== Transforming acidic coiled-coil-containing protein 1 (Tacc1), Mus musculus ==

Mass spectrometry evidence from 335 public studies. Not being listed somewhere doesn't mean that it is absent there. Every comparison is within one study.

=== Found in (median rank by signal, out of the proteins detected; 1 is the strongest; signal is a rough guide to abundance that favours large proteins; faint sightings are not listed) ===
- Hoxb8 progenitor cells; rank 470 of 4800 (1 study)
- MIN6 cells; rank 740 of 8300 (1 study)
- Hoxb8-derived neutrophils; rank 570 of 3900 (1 study)
- liver sinusoidal endothelial cells; rank 1000 of 6500 (1 study)
- mast cells; rank 1100 of 6600 (1 study)
- hematopoietic progenitor cells; rank 1300 of 6600 (1 study)
- B16 cells; rank 1300 of 5600 (1 study)
- bone marrow inflammatory monocytes; rank 1400 of 6700 (1 study)
- MutuDC cells; rank 1500 of 6400 (1 study)
- sciatic nerve; rank 1600 of 6400 (5 studies, 1300 to 2200)
- mesangial cells; rank 1200 of 3500 (1 study)
- B16-F10 cells; rank 1800 of 7400 (1 study)
- thalamus; rank 2000 of 8800 (1 study)
- skeletal muscle; rank 1900 of 7500 (2 studies, 610 to 3100)
- intestine; rank 1900 of 7600 (3 studies, 590 to 3200)
- blood basophils; rank 1300 of 3700 (1 study)
- peritoneal mast cells; rank 1500 of 4700 (1 study)
- bone marrow; rank 2000 of 7600 (2 studies, 1500 to 2500)
- glomerular endothelial cells; rank 1500 of 4000 (1 study)
- femur; rank 1900 of 6200 (1 study)
- epididymal white adipose tissue; rank 1800 of 5500 (4 studies, 1100 to 2400)
- bone marrow-derived macrophages; rank 1900 of 6200 (7 studies, 1300 to 4100)
- prefrontal cortex; rank 1800 of 5600 (4 studies, 1600 to 2400)
- blood progenitor cells; rank 2300 of 8300 (1 study)
- glomeruli; rank 2500 of 9700 (1 study)
- testis; rank 2100 of 6600 (6 studies, 1000 to 3200)
- microglia; rank 2000 of 6100 (8 studies, middle half 1600 to 2300)
- gonadal adipose tissue; rank 2100 of 6400 (1 study)
- brown adipose tissue; rank 1900 of 5300 (6 studies, 900 to 2700)
- round spermatids; rank 2200 of 7000 (1 study)
- forebrain; rank 2400 of 7600 (1 study)
- bone marrow-derived dendritic cells (Mus musculus with Murine coronavirus); rank 1400 of 2600 (1 study)
- pancreatic islets; rank 2300 of 7200 (4 studies, 1800 to 3600)
- macrophages; rank 2000 of 5500 (2 studies, 1800 to 2300)
- pulmonary artery smooth muscle cells; rank 1300 of 2200 (1 study)
- forearm bone; rank 2200 of 6400 (1 study)
- striatum; rank 2100 of 5700 (7 studies, 1000 to 2800)
- gonadal white adipocytes; rank 2500 of 7600 (1 study)
- subcutaneous white adipose tissue; rank 2200 of 6100 (3 studies, 2100 to 2700)
- peritoneal exudate cells; rank 2000 of 4700 (1 study)
- thoracic aorta; rank 2500 of 7900 (1 study)
- lung tumor; rank 2100 of 5500 (1 study)
- cerebral cortex; rank 2400 of 6600 (9 studies, middle half 1800 to 2900)
- lung; rank 2300 of 6300 (15 studies, middle half 1700 to 2700)
- pelvis; rank 2300 of 6100 (1 study)
- left ventricle; rank 2100 of 5000 (2 studies, 1500 to 2700)
- lung fibroblasts; rank 2500 of 7100 (1 study)
- B cells; rank 2500 of 7000 (2 studies, 1400 to 3600)
- visceral adipose tissue; rank 2400 of 6300 (2 studies, 1700 to 3100)
- E0771 cells; rank 2300 of 6000 (1 study)
- leukemia stem cells; rank 2400 of 6100 (2 studies, 1700 to 3100)
- spleen; rank 2700 of 7800 (8 studies, middle half 2200 to 2900)
- cerebellum; rank 2400 of 6000 (7 studies, 1100 to 3800)
- skin fibroblasts; rank 2300 of 5400 (1 study)
- frontal cortex; rank 2300 of 5400 (2 studies, 1700 to 2900)
- aorta; rank 2200 of 4600 (2 studies, 1600 to 2700)
- nucleus accumbens; rank 2300 of 5400 (1 study)
- spinal cord; rank 2300 of 5300 (2 studies, 2200 to 2400)
- late 2-cell embryo; rank 2300 of 5200 (2 studies, 2000 to 2700)
- granulosa cells; rank 1800 of 3200 (1 study)
- activated CD4+ T cells; rank 2200 of 4600 (2 studies, 1800 to 2600)
- subcutaneous adipose tissue; rank 3000 of 8700 (1 study)
- ML-1 cells; rank 2700 of 7000 (1 study)
- kidney glomerulus; rank 3100 of 8800 (1 study)
- CD4+ T cells; rank 2800 of 7100 (5 studies, 2600 to 4700)
- preosteoclasts; rank 2400 of 5600 (1 study)
- brain; rank 2600 of 6000 (28 studies, middle half 1900 to 2900)
- fibroblasts; rank 2600 of 6400 (2 studies, 2100 to 3200)
- late 1-cell embryo; rank 2400 of 5200 (2 studies, 2000 to 2800)
- dorsal root ganglion; rank 2900 of 7900 (3 studies, 2000 to 4300)
- midbrain; rank 2400 of 5100 (1 study)
- glomerulus; rank 2600 of 6100 (3 studies, 1500 to 2600)
- corpus callosum; rank 2400 of 5100 (2 studies, 1400 to 3400)
- naive CD4+ T cells; rank 2100 of 3800 (1 study)
- preCFU-E bone marrow progenitors; rank 2300 of 4400 (1 study)
- bone marrow-derived dendritic cells; rank 1800 of 2900 (2 studies, 1500 to 2200)
- embryonic fibroblasts; rank 2800 of 6800 (11 studies, middle half 2600 to 3200)
- adipose tissue; rank 2800 of 6500 (1 study)
- spinal cord stem cell cultures; rank 3000 of 7700 (1 study)
- IMG microglial cells; rank 3100 of 7700 (2 studies, 3000 to 3100)
- MII oocytes; rank 2500 of 5200 (2 studies, 2000 to 3000)
- activated splenocytes; rank 2500 of 5000 (1 study)
- ovary; rank 2900 of 6900 (2 studies, 2400 to 3400)
- heart; rank 2500 of 4900 (10 studies, middle half 2200 to 3100)
- J774A.1 cells; rank 2800 of 5900 (1 study)
- NIH-3T3 cells; rank 3000 of 6800 (2 studies, 2300 to 3600)
- liver endothelial cells; rank 2300 of 4100 (1 study)
- CGR8 cells; rank 2800 of 6000 (1 study)
- tenocytes; rank 2900 of 6200 (1 study)
- cortical neurons; rank 3300 of 7700 (2 studies, 1900 to 4600)
- alveolar type 2 cells; rank 2300 of 3700 (1 study)
- peritoneal macrophages; rank 3100 of 6800 (1 study)
- C2C12 cells; rank 2900 of 6100 (2 studies, 2500 to 3300)
- ventral tegmental area; rank 2100 of 3200 (1 study)
- thymus; rank 3400 of 7900 (2 studies, 3100 to 3600)
- Hoxb8-derived macrophages; rank 2500 of 4300 (1 study)
- dentate gyrus; rank 2600 of 4700 (1 study)
- RAW264.7 cells; rank 2800 of 5300 (3 studies, 2500 to 3000)
- kidney tubules; rank 3200 of 6600 (1 study)
- lung neutrophils; rank 2400 of 3800 (1 study)
- stomach; rank 3500 of 7700 (3 studies, 870 to 4300)
- astrocytes; rank 3300 of 6800 (2 studies, 2400 to 4200)
- cultured microglia; rank 3400 of 7000 (1 study)
- paw skin; rank 3400 of 6900 (2 studies, 2600 to 4100)
- preMegE bone marrow progenitors; rank 2600 of 4200 (1 study)
- hippocampus; rank 3000 of 5400 (22 studies, middle half 2200 to 3600)
- circle of Willis; rank 2600 of 4000 (1 study)
- full-grown oocytes; rank 2700 of 4200 (1 study)
- retina; rank 3100 of 5800 (3 studies, 1600 to 3700)
- CD8+ T cells; rank 3400 of 6800 (7 studies, 1800 to 4400)
- NCU10K cells; rank 2500 of 3600 (1 study)
- cytotoxic T cells; rank 3400 of 6700 (4 studies, 2900 to 4400)
- podocytes; rank 3100 of 5500 (2 studies, 1200 to 5000)
- T cells; rank 3500 of 6800 (2 studies, 3200 to 3700)
- small intestine; rank 3300 of 6000 (2 studies, 3200 to 3300)
- immortalized bone marrow-derived macrophages; rank 2900 of 4600 (4 studies, 1800 to 3300)
- pancreatic epithelial cells; rank 3100 of 5400 (1 study)
- hypothalamus; rank 3400 of 6300 (5 studies, 2500 to 3900)
- kidney; rank 3600 of 7000 (8 studies, middle half 3100 to 4100)
- Neuro-2a cells; rank 3700 of 7200 (2 studies, 3200 to 4100)
- AML cells; rank 3200 of 5600 (1 study)
- cultured hippocampal neurons; rank 2900 of 4400 (1 study)
- large intestine; rank 3700 of 7300 (1 study)
- embryo head; rank 3700 of 7400 (1 study)
- spleen B cells; rank 3400 of 5900 (2 studies)
- brain endothelial cells; rank 3200 of 5500 (3 studies, 1900 to 4100)
- MEF cells; rank 3200 of 5100 (1 study)
- BMA3.1A7 cells; rank 3300 of 5500 (1 study)
- cardiac outflow tract; rank 3500 of 6200 (1 study)
- natural killer cells; rank 3000 of 4600 (1 study)
- spinal cord macrophages; rank 4100 of 8400 (1 study)
- neuroblastoma tumor; rank 4100 of 8200 (2 studies, 2400 to 5700)
- Ba/F3 cells; rank 3400 of 5700 (1 study)
- mini-oocytes; rank 3500 of 6000 (1 study)
- activated B cells; rank 4000 of 7800 (2 studies, 3400 to 4600)
- diaphragm; rank 3600 of 6100 (1 study)
- liver; rank 3700 of 6400 (24 studies, middle half 3100 to 4300)
- heart left ventricle; rank 3400 of 5100 (1 study)
- embryonic stem cells; rank 3900 of 6800 (7 studies, 3700 to 4500)
- muscle stem cells; rank 3700 of 5900 (2 studies, 2900 to 4400)
- Th2 cells; rank 4100 of 7100 (1 study)
- calvarial osteoblasts; rank 3400 of 4800 (1 study)
- jejunum; rank 4300 of 7600 (2 studies, 3100 to 5500)
- cortex; rank 3600 of 5400 (2 studies, 2700 to 4400)
- mIMCD3 cells; rank 3600 of 5400 (1 study)
- γδT17 cells; rank 3900 of 6100 (1 study)
- LLC cells; rank 3700 of 5500 (1 study)
- lymph node T cells; rank 4200 of 7000 (1 study)
- BV-2 cells; rank 4100 of 6200 (3 studies, 2100 to 4500)
- colon; rank 5100 of 8800 (3 studies, 4400 to 5700)
- posterior presomitic mesoderm; rank 4800 of 7800 (1 study)
- pancreas; rank 4700 of 7400 (2 studies, 4500 to 5000)
- hepatocytes; rank 4600 of 6600 (3 studies, 1600 to 4800)
- pluripotent stem cells; rank 4700 of 7000 (1 study)
- anterior presomitic mesoderm; rank 5100 of 7500 (1 study)
- somites; rank 5200 of 7500 (1 study)
- primary neurons; rank 5800 of 9200 (1 study)

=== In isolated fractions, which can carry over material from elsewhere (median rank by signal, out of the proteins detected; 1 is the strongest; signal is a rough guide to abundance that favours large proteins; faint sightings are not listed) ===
- embryonic stem cells, chromatin; rank 1000 of 7900 (1 study)
- brown adipose tissue, mitochondria; rank 1200 of 4300 (1 study)
- MH-S cells, extracellular vesicles; rank 1300 of 4300 (1 study)
- bone marrow, membranes; rank 1800 of 8500 (1 study)
- cerebral cortex, synaptoneurosomes; rank 2200 of 8600 (1 study)

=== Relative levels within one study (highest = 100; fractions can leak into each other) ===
- late 1-cell embryo 100, MII oocytes 96, late 2-cell embryo 95, 4-cell embryo 92, down to blastocyst 28
- microglia 100, cultured microglia 35, BV-2 cells 18
- brain 100, kidney 44, liver 37
- gonadal adipose tissue 100, subcutaneous white adipose tissue 96, brain 82, spleen 70, down to large intestine 42
- sciatic nerve 100, dorsal root ganglion 42, dorsal spinal cord 27, paw skin 22

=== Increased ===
- B cells purified from lymph nodes of adult C57BL/6 mice | anti-IgM (40 h) vs naive | 1.8x (n=3)
- brown adipose tissue of mice | 12 weeks high-fat diet vs chow diet, in wild type | 1.6x (n=4)
- CD8 T cells sorted from lymph nodes of P14 TCR-transgenic mice after in vitro peptide stimulation | PD184352 (2 uM) vs no inhibitor, both GP33-stimulated for 24 h | 1.5x (n=3)
- mouse embryonic fibroblasts and early iPSC colonies during reprogramming with Yamanaka factors | CYLD-deficient vs wild-type, day 3 of reprogramming | 1.5x (n=3)
- mouse embryonic fibroblasts and early iPSC colonies during reprogramming with Yamanaka factors | CYLD-deficient vs wild-type, day 4 of reprogramming | 1.6x (n=3)
- inguinal white adipose tissue of adult male C57BL/6J mice | high-fat diet-induced obesity vs chow-fed control | 2.7x (n=5)
- cultured mouse keratinocytes co-cultured with dermal fibroblasts | Foxn1 overexpression vs GFP control, both in normoxia | 5.4x
- livers of adult female mice after 24 h fasting | hepatocyte Tsc1 knockout with RagA GTP vs wild type | 1.3x (n=4)
- liver of adult male CD2F1 mice | C26 tumour-bearing cachexia vs PBS control, both vehicle-treated | 1.8x (n=4)
- mouse NIH-3T3 fibroblasts | valinomycin vs vehicle | quantified only in Valinomycin (n=3)
- oocytes isolated from mouse ovaries | postnatal day 5 vs day 2 | 3.2x (n=6)
- RAW264.7-Dox-Cas9 mouse macrophage cells with Cas9 induced by doxycycline | Psmb7 knockout vs ROSA control knockout, both stimulated with LPS | 1.6x (n=3)
- sorted male germ cells from mouse testis | early pachytene vs zygotene spermatocytes | 13x (n=3)
- testis of six-week-old male C57 mice | NHWD870 (4 mg/kg, 3 weeks) vs untreated | 1.4x (n=3)

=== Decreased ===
- membrane fraction of bone marrow cells from INR leukemic mice co-cultured with bone marrow endothelial cells | Compound 27 Elovl1 inhibitor (7 days) vs vehicle | 2.4x (n=3)
- mouse embryonic fibroblasts and early iPSC colonies during reprogramming with Yamanaka factors | day 3 vs day 0 of reprogramming, wild-type | 2.2x (n=3)
- mouse embryonic stem cells (E14TG2a) differentiated towards epiblast-like cells | 48 h of epiblast-like cell induction vs untreated | 2.4x (n=4)
- mouse E14Tg2a embryonic stem cells | CHIR99021 only (PD0325901 withdrawn) for 1 day vs 2iL | 2.1x (n=3)
- epididymal visceral white adipose tissue of mice | 8 weeks high-fat diet vs 8 weeks regular chow | 2.6x (n=5)
- epididymal visceral white adipose tissue of mice | 4 weeks high-fat diet then 4 weeks chow vs 8 weeks regular chow | 2.8x (n=5)
- immortalized bone-marrow-derived macrophages from mice | transfected Kdo2-lipid A (1 ng/mL, 24 h) vs untreated | 2.3x (n=3)
- MutuDC dendritic cell line from mouse | CpG vs mock | 1.5x (n=3)
- primary hepatocytes isolated from liver of adult male C57BL/6NTac mice and 2D-cultured vs liver of adult male C57BL/6NTac mice | 24 h 2D culture of primary hepatocytes vs whole liver | 2.5x (n=8)
- RAW264.7-Dox-Cas9 mouse macrophage cells with Cas9 induced by doxycycline | LPS vs untreated, in ROSA control knockout cells | 1.5x (n=3)
- sorted male germ cells from mouse testis | round spermatids vs late diplotene spermatocytes | 1.6x (n=3)

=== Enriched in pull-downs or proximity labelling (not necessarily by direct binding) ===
- streptavidin pull-downs of biotinylated proteins from cortex of adult mice with astrocyte-specific AAV expression | astrocyte TurboID pull-down vs tdTomato control pull-down, both PBS-injected | 2.7x (n=3)

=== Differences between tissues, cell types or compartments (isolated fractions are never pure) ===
- Mus musculus | isolated brain endothelial cells vs full brain tissue | 1.5x lower (n=4)
- Mus musculus | cerebellum vs frontal cortex | 1.5x lower (n=8)
- Mus musculus | kidney vs brain | 2.3x lower (n=2)
- Mus musculus | liver vs brain | 2.7x lower (n=2)
- Mus musculus nuclear extract | lung vs liver, ZT7 | 3.6x higher (n=3)
- Mus musculus nuclear extract | lung vs liver, ZT10 | 4.6x higher (n=3)
- Mus musculus | sorted mast cells vs total peritoneal exudate cells | 1.7x higher (n=6)

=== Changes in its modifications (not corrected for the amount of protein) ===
- S119 phosphorylation (Q6Y685): ULK1/ULK2 double knockout mouse embryonic fibroblasts | human ULK1 re-expression vs vector control, both starved in HBSS | 4.3x higher (n=5)
- S119 phosphorylation (Q6Y685): quiescent primary lung fibroblasts from mice, grown to confluence in culture | 450 mOsm/l medium vs 350 mOsm/l control, both at 37 °C | 1.7x higher (n=2)
- S253 phosphorylation (Q6Y685): ULK1/ULK2 double knockout mouse embryonic fibroblasts | HBSS starvation (1 h) vs fed DMEM, in ULK1-re-expressing cells | 3x lower (n=5)
- S284 phosphorylation (Q6Y685): mouse Ba/F3 pro-B cells expressing JAK2 | JAK2 V617F vs wild-type JAK2, both untreated | 3.2x higher (n=4)
- S284 phosphorylation (Q6Y685): mouse Ba/F3 pro-B cells expressing JAK2 | EPO vs untreated, wild-type JAK2 | 6.9x higher (n=4)
- S284 phosphorylation (Q6Y685): mouse Ba/F3 pro-B cells expressing JAK2 | ruxolitinib and EPO vs EPO alone, wild-type JAK2 | quantified only in WT EPO (n=4)
- S284 phosphorylation (Q6Y685): ULK1/ULK2 double knockout mouse embryonic fibroblasts | HBSS starvation (1 h) vs fed DMEM, in ULK1-re-expressing cells | 1.8x lower (n=5)
- S284 phosphorylation (Q6Y685): Erk1-knockout, Erk2-null mouse embryonic stem cells expressing analogue-sensitive Erk2 Q103A and inducible cRAF-ErT2 | 4OHT induction of cRAF-ErT2 (2 h) vs non-induced, both with DMSO | 4.5x higher (n=3)
- S376 phosphorylation (Q6Y685): mouse 3T3-L1 adipocytes differentiated in culture | insulin (100 nM, 10 min) vs no insulin, in control cells | 5.8x higher (n=6)
- S376 phosphorylation (Q6Y685): mouse 3T3-L1 adipocytes differentiated in culture | insulin (100 nM, 10 min) vs no insulin, in chronic insulin-treated cells | 4x higher (n=4)
- S376 phosphorylation (Q6Y685): mouse 3T3-L1 adipocytes differentiated in culture | insulin (100 nM, 10 min) vs no insulin, in dexamethasone-treated cells | 8.3x higher (n=4)
- S376 phosphorylation (Q6Y685): mouse 3T3-L1 adipocytes differentiated in culture | insulin (100 nM, 10 min) vs no insulin, in TNF-treated cells | 5.9x higher (n=4); this study has 3 more such comparisons
- S376 phosphorylation (Q6Y685): mouse Ba/F3 pro-B cells expressing JAK2 V617F | Ybx1 shRNA knockdown vs non-targeting shRNA | 1.5x lower (n=4)
- S376 phosphorylation (Q6Y685): mouse Ba/F3 cells expressing FLT3-ITD with the insertion in the juxtamembrane domain | quizartinib (24 h) vs untreated | 3x lower (n=4)
- S376 phosphorylation (Q6Y685): mouse Ba/F3 cells expressing FLT3-ITD with the insertion in the tyrosine kinase domain | quizartinib (24 h) vs untreated | 2.5x lower (n=4)
- S376 phosphorylation (Q6Y685): ULK1/ULK2 double knockout mouse embryonic fibroblasts | HBSS starvation (1 h) vs fed DMEM, in ULK1-re-expressing cells | 2.8x lower (n=5)
- S376 phosphorylation (Q6Y685): Erk1-knockout, Erk2-null mouse embryonic stem cells expressing analogue-sensitive Erk2 Q103A and inducible cRAF-ErT2 | 4OHT induction of cRAF-ErT2 (2 h) vs non-induced, both with DMSO | 1.8x higher (n=3)
- S376 phosphorylation (Q6Y685): hippocampus of adult male C57BL/6N mice | pilocarpine-induced status epilepticus vs mock treatment, both 4 h after, diazepam given to both | 1.3x higher (n=4)
- S376 phosphorylation (Q6Y685): quiescent primary lung fibroblasts from mice, grown to confluence in culture | 450 mOsm/l medium vs 350 mOsm/l control, both at 37 °C | 1.3x higher (n=2)
- S376 phosphorylation (Q6Y685): mouse NIH3T3 cell clones stably expressing human Erk1 | BVD-523 vs no inhibitor, wild-type Erk1, day 3 | 3.3x lower (n=3)
- S376 phosphorylation (Q6Y685): mouse NIH3T3 cell clones stably expressing human Erk1 | BVD-523 vs no inhibitor, Erk1 R84S, day 3 | 5.1x lower (n=3)
- S401 phosphorylation (Q6Y685): mouse 3T3-L1 adipocytes differentiated in culture | chronic insulin vs untreated, both insulin-stimulated | 1.7x higher (n=4)
- S401 phosphorylation (Q6Y685): mouse 3T3-L1 adipocytes differentiated in culture | dexamethasone vs untreated, both insulin-stimulated | 1.6x higher (n=4)
- S401 phosphorylation (Q6Y685): mouse Ba/F3 pro-B cells expressing JAK2 | EPO vs untreated, wild-type JAK2 | 1.7x lower (n=4)
- S401 phosphorylation (Q6Y685): mouse embryonic stem cells (E14TG2a) differentiated towards epiblast-like cells | 72 h of epiblast-like cell induction vs untreated | 2.5x lower (n=4)
- S401 phosphorylation (Q6Y685): quiescent primary lung fibroblasts from mice, grown to confluence in culture | 450 mOsm/l medium vs 350 mOsm/l control, both at 37 °C | 1.4x higher (n=2)
- S45 phosphorylation (Q6Y685): mouse 3T3-L1 adipocytes differentiated in culture | chronic insulin vs untreated, both insulin-stimulated | 2.4x higher (n=4)
- S45 phosphorylation (Q6Y685): mouse 3T3-L1 adipocytes differentiated in culture | TNF vs untreated, both insulin-stimulated | 2.6x higher (n=4)
- S45 phosphorylation (Q6Y685): mouse 3T3-L1 adipocytes differentiated in culture | TNF vs untreated, both unstimulated | 2.7x higher (n=4)
- S78 phosphorylation (Q6Y685): ULK1/ULK2 double knockout mouse embryonic fibroblasts | HBSS starvation (1 h) vs fed DMEM, in ULK1-re-expressing cells | 1.5x lower (n=5)
- S78 phosphorylation (Q6Y685): ULK1/ULK2 double knockout mouse embryonic fibroblasts | human ULK1 re-expression vs vector control, both starved in HBSS | 9x higher (n=5)
- S81 phosphorylation (Q6Y685): ULK1/ULK2 double knockout mouse embryonic fibroblasts | human ULK1 re-expression vs vector control, both starved in HBSS | 8.9x higher (n=5)